Vps13a – Intermembrane lipid transfer protein VPS13A, Mus musculus [Q5H8C4]

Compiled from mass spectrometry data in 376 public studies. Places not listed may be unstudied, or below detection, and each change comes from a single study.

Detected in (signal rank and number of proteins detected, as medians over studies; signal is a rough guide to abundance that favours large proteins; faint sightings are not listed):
thalamus | rank 680 of 8800 (1 study)
testis | rank 620 of 5200 (9 studies, middle half 460 to 1100)
round spermatids | rank 790 of 6100 (2 studies, 340 to 1200)
cortical astrocytes | rank 810 of 6500 (1 study)
sperm | rank 690 of 4200 (3 studies, 260 to 1000)
NSC-34 cells | rank 880 of 6300 (1 study)
ML-1 cells | rank 940 of 7000 (1 study)
heart left ventricle | rank 820 of 5100 (2 studies, 710 to 920)
muscle stem cells | rank 960 of 6900 (1 study)
lung fibroblasts | rank 1100 of 7100 (1 study)
diaphragm | rank 1100 of 6100 (1 study)
rod photoreceptors | rank 450 of 1100 (1 study)
colon epithelium (Mus musculus with Citrobacter rodentium) | rank 1100 of 6300 (1 study)
spermatocytes | rank 1200 of 7000 (1 study)
N9 microglia | rank 1300 of 6300 (1 study)
prefrontal cortex | rank 1300 of 5600 (4 studies, 430 to 1600)
Th17 cells | rank 1400 of 6000 (1 study)
lymph node T cells | rank 1600 of 7000 (1 study)
cardiomyocytes | rank 1500 of 5800 (2 studies, 1100 to 1900)
medial prefrontal cortex | rank 970 of 2400 (1 study)
cortical GFP-negative cells | rank 1300 of 3900 (2 studies, 930 to 1600)
orthotopic ovarian tumor | rank 630 of 930 (1 study)
quadriceps muscle | rank 1400 of 4700 (2 studies, 750 to 2100)
glomeruli | rank 2000 of 9700 (1 study)
forebrain | rank 1800 of 7600 (1 study)
LSK hematopoietic stem and progenitor cells | rank 820 of 1500 (1 study)
Ba/F3 cells | rank 1500 of 4900 (3 studies, 1400 to 2000)
MIN6 cells | rank 2000 of 8300 (1 study)
B16-F10 cells | rank 1900 of 7400 (1 study)
cortex | rank 1500 of 4200 (1 study)
dentate gyrus | rank 1600 of 4700 (1 study)
hippocampus | rank 1600 of 4800 (27 studies, middle half 1400 to 2300)
LLC cells | rank 1800 of 5500 (1 study)
mini-oocytes | rank 1900 of 6000 (1 study)
brain | rank 1800 of 5600 (36 studies, middle half 910 to 2400)
blood progenitor cells | rank 2300 of 8300 (1 study)
B cells | rank 2100 of 7000 (2 studies, 440 to 3800)
colon (Mus musculus with Citrobacter rodentium) | rank 1800 of 4700 (1 study)
full-grown oocytes | rank 1600 of 3800 (2 studies)
MH22a cells | rank 2100 of 6300 (1 study)
corpus callosum | rank 1900 of 5100 (2 studies, 1600 to 2200)
podocytes | rank 2000 of 5500 (2 studies, 1700 to 2200)
reticulocytes | rank 1200 of 2000 (1 study)
brown adipose tissue | rank 1900 of 4600 (9 studies, middle half 1300 to 2000)
lineage-negative bone marrow cells | rank 1700 of 4000 (1 study)
1-cell embryo | rank 1400 of 2500 (1 study)
spinal cord macrophages | rank 2500 of 8400 (1 study)
adipose tissue | rank 2300 of 6500 (1 study)
cortical thymic epithelial cells | rank 1500 of 2900 (1 study)
KPK cells | rank 1700 of 3700 (1 study)
natural killer cells | rank 1900 of 4600 (1 study)
cerebral cortex | rank 2300 of 6600 (9 studies, middle half 1400 to 2700)
Th2 cells | rank 2400 of 7200 (2 studies, 1700 to 3200)
hepatocytes | rank 2400 of 7100 (2 studies, 1100 to 3800)
naive CD8+ T cells | rank 2000 of 4700 (2 studies, 1600 to 2400)
spermatogonia | rank 2500 of 7300 (1 study)
2-cell embryo | rank 1400 of 2200 (1 study)
striatum | rank 2300 of 5700 (7 studies, 340 to 2800)
thymus | rank 2700 of 7900 (2 studies, 1400 to 4000)
NIH-3T3 cells | rank 2400 of 6200 (4 studies, 1700 to 3700)
spleen B cells | rank 2400 of 5900 (2 studies, 2300 to 2400)
CD4+ T cells | rank 2600 of 7100 (6 studies, 1800 to 5100)
subcutaneous adipose tissue | rank 2900 of 8700 (1 study)
colon epithelial cells | rank 2400 of 5800 (4 studies, 670 to 2800)
KP-1 cells | rank 1900 of 3600 (1 study)
spinal cord neural stem cells | rank 2300 of 5400 (1 study)
cerebellum | rank 2500 of 6000 (6 studies, 1200 to 3200)
nucleus pulposus | rank 2100 of 4300 (1 study)
T cells | rank 2500 of 6100 (3 studies, 1900 to 3000)
activated B cells | rank 2900 of 7800 (2 studies, 2500 to 3300)
embryonic fibroblasts | rank 2700 of 6800 (11 studies, middle half 2300 to 4000)
4-cell embryo | rank 2000 of 3600 (2 studies, 1100 to 2900)
oocytes | rank 2000 of 3600 (3 studies, 460 to 2300)
γδT17 cells | rank 2600 of 6100 (1 study)
dorsal root ganglion | rank 3000 of 7900 (3 studies, 1000 to 3500)
intestinal epithelial cells | rank 2900 of 7300 (1 study)
hepatoma cells | rank 3100 of 8600 (1 study)
8-cell embryo | rank 2100 of 3900 (2 studies, 1300 to 3000)
naive CD4+ T cells | rank 2200 of 4200 (2 studies, 1900 to 2600)
heart | rank 2400 of 4700 (17 studies, middle half 2100 to 2800)
frontal cortex | rank 2600 of 5400 (2 studies, 2300 to 2800)
cytotoxic T cells | rank 2800 of 6700 (4 studies, 2300 to 3500)
fibroblasts | rank 3100 of 7900 (1 study)
pancreatic islets | rank 3200 of 8400 (3 studies, 810 to 4200)
bone marrow-derived macrophages | rank 2800 of 6400 (4 studies, 1600 to 4400)
preosteoclasts | rank 2600 of 5600 (1 study)
calvarial osteoblasts | rank 2500 of 4800 (1 study)
hippocampal neurons | rank 3200 of 8000 (1 study)
visceral adipose tissue | rank 3400 of 8700 (1 study)
hypothalamus | rank 2900 of 6300 (5 studies, 1700 to 3100)
spleen | rank 3100 of 7500 (9 studies, middle half 2800 to 4000)
late 2-cell embryo | rank 2600 of 5200 (2 studies, 2600 to 2700)
midbrain | rank 2600 of 5100 (1 study)
liver | rank 2800 of 5900 (34 studies, middle half 1700 to 3400)
muscle | rank 2200 of 3500 (1 study)
left atrium | rank 2700 of 5300 (2 studies, 2500 to 2900)
BV-2 cells | rank 3100 of 7100 (2 studies, 780 to 5400)
olfactory bulb | rank 2700 of 5200 (2 studies, 2300 to 3100)
cultured hippocampal neurons | rank 2500 of 4400 (1 study)
epididymal white adipose tissue | rank 2800 of 5500 (2 studies, 2500 to 3100)
right atrium | rank 2800 of 5500 (2 studies, 2400 to 3200)
bone marrow | rank 3300 of 7600 (2 studies, 3200 to 3400)
bone marrow pro/pre-B cells | rank 2500 of 4200 (1 study)
right ventricle | rank 2700 of 4900 (3 studies, 2600 to 2700)
soleus muscle | rank 2700 of 5100 (2 studies, 2300 to 3200)
late 1-cell embryo | rank 2800 of 5200 (2 studies, 2700 to 2800)
MII oocytes | rank 2800 of 5200 (3 studies, 1100 to 2900)
glomerulus | rank 3000 of 6200 (2 studies, 2200 to 3800)
nucleus accumbens | rank 2900 of 5400 (1 study)
CD8+ T cells | rank 3200 of 6800 (8 studies, middle half 2000 to 3700)
lung adenocarcinoma cells | rank 2900 of 5500 (1 study)
kidney tubules | rank 3100 of 6100 (2 studies, 3000 to 3200)
left ventricle | rank 2800 of 4900 (4 studies, 2600 to 2900)
kidney | rank 3100 of 5900 (15 studies, middle half 2100 to 3700)
activated splenocytes | rank 2900 of 5000 (1 study)
lung neutrophils | rank 2600 of 4200 (1 study)
kidney glomerulus | rank 3800 of 8800 (1 study)
distal colon | rank 3200 of 6000 (1 study)
gastric epithelial cells | rank 2700 of 4400 (1 study)
MutuDC cells | rank 3300 of 6400 (1 study)
lung | rank 3300 of 6400 (10 studies, middle half 2600 to 3800)
activated CD4+ T cells | rank 2900 of 4800 (1 study)
pancreas | rank 3500 of 7000 (3 studies, 500 to 4000)
IMG microglial cells | rank 3700 of 7700 (2 studies, 3000 to 4400)
skeletal muscle | rank 2800 of 4200 (4 studies, 820 to 4000)
embryo head | rank 3700 of 7400 (1 study)
stomach | rank 3700 of 7400 (2 studies, 3400 to 4000)
ileum | rank 3400 of 6100 (1 study)
mIMCD-3 cells | rank 3100 of 5100 (2 studies, 2900 to 3200)
GT1-7 cells | rank 2800 of 4200 (1 study)
subcutaneous white adipose tissue | rank 3400 of 6100 (1 study)
Neuro-2a cells | rank 3700 of 7200 (2 studies, 3600 to 3900)
iKras PDAC cells | rank 3200 of 5100 (1 study)
gonadal adipose tissue | rank 3600 of 6400 (1 study)
AML cells | rank 3400 of 5600 (1 study)
cancer-associated fibroblasts | rank 3300 of 5500 (1 study)
immortalized bone marrow-derived macrophages | rank 3200 of 5100 (1 study)
blastocyst | rank 3300 of 5200 (2 studies, 2400 to 4100)
microglia | rank 3900 of 7400 (3 studies, 2600 to 4200)
cortical neurons | rank 4000 of 7700 (2 studies, 3500 to 4600)
small intestine | rank 3800 of 6900 (1 study)
brain endothelial cells | rank 3700 of 6400 (2 studies, 3600 to 3800)
proximal colon | rank 3600 of 5900 (1 study)
blood myeloid cells | rank 3600 of 6000 (1 study)
jejunum | rank 4100 of 7600 (2 studies, 2700 to 5500)
colon | rank 4100 of 7500 (5 studies, 1700 to 4900)
thoracic aorta | rank 4200 of 7900 (1 study)
sciatic nerve | rank 4000 of 7000 (3 studies, 3700 to 4300)
large intestine | rank 4100 of 7300 (1 study)
E0771 cells | rank 3700 of 6000 (1 study)
peritoneal exudate cells | rank 3300 of 4700 (1 study)
embryonic stem cells | rank 4100 of 7000 (6 studies, 1500 to 5200)
RAW264.7 cells | rank 3800 of 6200 (1 study)
primary myoblasts | rank 3800 of 6000 (1 study)
neural retina | rank 3900 of 6200 (2 studies, 3500 to 4300)
B16 cells | rank 3700 of 5600 (1 study)
ovary | rank 4200 of 6900 (2 studies, 3300 to 5200)
anterior presomitic mesoderm | rank 4600 of 7500 (1 study)
somites | rank 4600 of 7500 (1 study)
gonadal white adipocytes | rank 4700 of 7600 (1 study)
hematopoietic progenitor cells | rank 4400 of 6600 (1 study)
posterior presomitic mesoderm | rank 4700 of 7400 (1 study)
pancreatic cancer cells | rank 4600 of 7100 (1 study)
paw skin | rank 4600 of 6900 (2 studies, 4400 to 4800)
primary neurons | rank 5500 of 9200 (1 study)
Hepa 1-6 cells | rank 5300 of 7800 (1 study)

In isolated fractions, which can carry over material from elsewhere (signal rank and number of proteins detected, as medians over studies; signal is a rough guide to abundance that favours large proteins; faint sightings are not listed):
testis, 80S ribosomes | rank 130 of 1300 (1 study)
cerebral cortex, synaptoneurosomes | rank 350 of 8600 (1 study)
brown adipose tissue, mitochondria | rank 280 of 4300 (1 study)
brain, membranes | rank 350 of 4300 (2 studies, 210 to 500)
frontal cortex, synaptosomes | rank 330 of 3000 (1 study)
heart, decellularized extracellular matrix | rank 600 of 2600 (1 study)
inferior colliculus, synaptosome-enriched P2 fraction | rank 900 of 4700 (1 study)
heart, membranes | rank 930 of 4900 (1 study)
heart left ventricle, soluble fraction | rank 1000 of 5500 (1 study)
gastrocnemius muscle, soluble fraction | rank 1000 of 4300 (1 study)
cerebral cortex, synaptosomes | rank 1600 of 6400 (2 studies, 1000 to 2200)
striatum, synaptosomes | rank 1900 of 7800 (1 study)
hippocampus, synaptosomes | rank 1700 of 6400 (2 studies, 1100 to 2300)
bone marrow, cytoplasm | rank 2300 of 8000 (1 study)
cerebral cortex, cytosol | rank 2400 of 8200 (1 study)
bone marrow, membranes | rank 2500 of 8500 (1 study)

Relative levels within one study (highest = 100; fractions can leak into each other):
brain 100, kidney 59, liver 48
brain 100, kidney 63, liver 46
brain 100, spleen 55, lung 49, bone marrow 46, down to liver 26
fractions of 4T1 cells: 2800 g pellet 100, large extracellular vesicles 78, blebbisomes 33, small extracellular vesicles 31, down to motile vesicles 16

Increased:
anti-CD40 (40 h) vs naive, in B cells purified from lymph nodes of adult C57BL/6 mice: 1.6× (n=3)
anti-CD40 + IL-4 (40 h) vs naive, in B cells purified from lymph nodes of adult C57BL/6 mice: 2.8× (n=3)
anti-IgM (40 h) vs naive, in B cells purified from lymph nodes of adult C57BL/6 mice: 2.2× (n=3)
anti-IgM + anti-CD40 (40 h) vs naive, in B cells purified from lymph nodes of adult C57BL/6 mice: 2.3× (n=3); this study has 2 more such comparisons
4 weeks vs 1 week of age, in brain of C57BL/6J mice: 1.9× (n=9)
day 3 vs day 0 of reprogramming, wild-type, in mouse embryonic fibroblasts and early iPSC colonies during reprogramming with Yamanaka factors: 1.5× (n=3)
day 3 vs day 0 of reprogramming, CYLD-deficient, in mouse embryonic fibroblasts and early iPSC colonies during reprogramming with Yamanaka factors: 1.6× (n=3)
4 weeks vs 1 week of age, in kidney of C57BL/6J mice: 1.5× (n=10)
tirapazamine-resistant subline (kept in 5 µM tirapazamine) vs parental line, in mouse MH22a hepatoma cells: 1.5× (n=3)
postnatal day 5 vs day 2, in oocytes isolated from mouse ovaries: 2× (n=6)
early diplotene vs late pachytene spermatocytes, in sorted male germ cells from mouse testis: 1.6× (n=3)

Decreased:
rapamycin vs no rapamycin, both with anti-IgM + anti-CD40 + IL-4, in primary B cells from mouse lymph nodes, activated in culture: 1.8× (n=3)
blastocyst vs full-grown oocyte, in blastocysts from C57BL/6J female x PWK/PhJ male mice, cultured in vitro from 8-cell embryos vs full-grown oocytes of C57BL/6J female mice: 9× (n=2)
wild-type C. rodentium-attached cells (6 dpi) vs uninfected, in EpCAM+ colonic epithelial cells sorted from distal colon of C57BL/6 mice: 1.5× (n=3)
CRM12 C. rodentium-attached cells (6 dpi) vs uninfected, in EpCAM+ colonic epithelial cells sorted from distal colon of C57BL/6 mice: 1.4× (n=3)
Elp3 knockout vs control, both with 50 nM rapamycin, in mouse EPP2 pancreatic cancer cells with doxycycline-induced Cas9: 1.6× (n=5)
48 h vs 0 h, in mouse embryonic stem cell-derived gastruloids: 1.7× (n=3)
72 h vs 0 h, in mouse embryonic stem cell-derived gastruloids: 2× (n=3)
96 h vs 0 h, in mouse embryonic stem cell-derived gastruloids: 1.8× (n=3)
120 h vs 0 h, in mouse embryonic stem cell-derived gastruloids: 2.2× (n=3)
day 4 neutrophils vs day 0 progenitors, control cells, in neutrophils differentiated from mouse Hoxb8 cells for 4 days vs mouse Hoxb8 cell-derived progenitors, before differentiation: 1.6× (n=3)
LPS (24 h) vs untreated, in MARCKS knockout cells, in immortalized mouse macrophages with CRISPR MARCKS knockout: 5.2× (n=3)
Slc6a6 (TauT) knockout vs wild type, in Lin-negative leukemia stem cells sorted from spleens of leukemic mice: 1.8× (n=5)
human aromatase overexpression (AROM+) vs wild type, in testis of 11-month-old male mice: 2.2× (n=3)
Mov10l1 conditional knockout vs littermate control, in testes of adult mice: 2.1× (n=5)
NHWD870 (4 mg/kg, 3 weeks) vs untreated, in testis of six-week-old male C57 mice: 1.4× (n=3)

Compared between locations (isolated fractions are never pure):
MoVes vs large EVs, in extracellular vesicles from mouse 4T1 breast cancer cells: 5.2× lower (n=3)
isolated brain endothelial cells vs full brain tissue, in Mus musculus: 2.8× lower (n=4)
kidney vs brain, in Mus musculus: 1.7× lower (n=2)
kidney vs brain, in Mus musculus: 1.6× lower (n=2)
left atrium vs left ventricle, in heart tissue of mice: 1.8× higher (n=3)
liver vs brain, in Mus musculus: 2.1× lower (n=2)
liver vs brain, in Mus musculus: 2.2× lower (n=2)
lung vs liver, ZT7, in Mus musculus nuclear extract: 1.6× higher (n=3)
podocytes vs endothelial cells, in Mus musculus: 3× higher (n=5)

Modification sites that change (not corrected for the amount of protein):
S835 phosphorylation (Q5H8C4): ruxolitinib and EPO vs EPO alone, wild-type JAK2, in mouse Ba/F3 pro-B cells expressing JAK2: 2× higher (n=4)
S845 phosphorylation (Q5H8C4): JAK2 V617F vs wild-type JAK2, both untreated, in mouse Ba/F3 pro-B cells expressing JAK2: 2.6× higher (n=4)
S845 phosphorylation (Q5H8C4): EPO vs untreated, wild-type JAK2, in mouse Ba/F3 pro-B cells expressing JAK2: 2× higher (n=4)
S845 phosphorylation (Q5H8C4): ruxolitinib and EPO vs EPO alone, wild-type JAK2, in mouse Ba/F3 pro-B cells expressing JAK2: 2.4× lower (n=4)
T831 phosphorylation (Q5H8C4): ruxolitinib and EPO vs EPO alone, wild-type JAK2, in mouse Ba/F3 pro-B cells expressing JAK2: 2.8× higher (n=4)